Pseudomonas putida rplW Large ribosomal subunit protein uL23

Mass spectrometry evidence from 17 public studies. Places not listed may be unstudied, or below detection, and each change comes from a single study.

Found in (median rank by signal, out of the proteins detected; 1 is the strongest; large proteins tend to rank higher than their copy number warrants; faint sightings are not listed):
• cultured cells [no. 170 of 2000 (16 studies, middle half 120 to 220)]

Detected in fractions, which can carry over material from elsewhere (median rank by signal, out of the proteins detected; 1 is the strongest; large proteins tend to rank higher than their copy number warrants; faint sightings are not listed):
• cultured cells, membranes [no. 230 of 2400 (1 study)]

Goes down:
• 2-aminoethylphosphonate as sole phosphorus source vs low phosphate, in membrane-enriched fraction of cultured Pseudomonas putida BIRD-1 ΔaepXVW mutant cells: 2.5× (n=3)
• acetate vs glucose as carbon source, in Pseudomonas putida KT2440 wild-type strain cultures: 2.9× (n=3)
• CRISPRi of PP_0813, PP_0815, PP_1317 vs control strain, in Pseudomonas putida KT2440 isoprenol-producing CRISPRi strains: 1.7× (n=3)
• CRISPRi PP_0751+PP_0815+PP_4189 vs control strain, in Pseudomonas putida KT2440 CRISPRi strains engineered for isoprenol production: 1.6× (n=3)
• CRISPRi PP_0813+PP_0814+PP_0815 vs control strain, in Pseudomonas putida KT2440 CRISPRi strains engineered for isoprenol production: 2.2× (n=3)
• CRISPRi PP_0814+PP_0815+PP_1506 vs control strain, in Pseudomonas putida KT2440 CRISPRi strains engineered for isoprenol production: 1.6× (n=3)